cadA-2, Cadmium translocating P-type ATPase in Pseudomonas putida [Q88CP1]

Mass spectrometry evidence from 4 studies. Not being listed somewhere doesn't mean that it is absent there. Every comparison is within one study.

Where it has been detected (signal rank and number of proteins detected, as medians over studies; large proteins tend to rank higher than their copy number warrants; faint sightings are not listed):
* cultured cells; rank 1000 of 1800 (4 studies, 920 to 1400)

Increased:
* acetate vs glucose as carbon source [Pseudomonas putida KT2440 wild-type strain cultures]: 2.2-fold (n=3)
* evolved strain LSM1 vs parental strain JE3692, both in glucose minimal medium [cells of engineered Pseudomonas putida KT2440 strains]: 2.2-fold (n=4)

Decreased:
* 24 h vs 8 h in deepwell plates [Pseudomonas putida KT2440 engineered strain 2595]: 2.8-fold (n=3)
* 48 h vs 8 h in deepwell plates [Pseudomonas putida KT2440 engineered strain 2595]: 10-fold (n=3)
* 24 h vs 8 h in tubes [Pseudomonas putida KT2440 engineered strain 2595]: 4.8-fold (n=3)
* acetate-evolved clone vs parental strain, both grown in 100 mM acetate [genome-reduced Pseudomonas putida KT2440 SEM1.4 cells grown on acetate minimal medium]: 3-fold (n=4)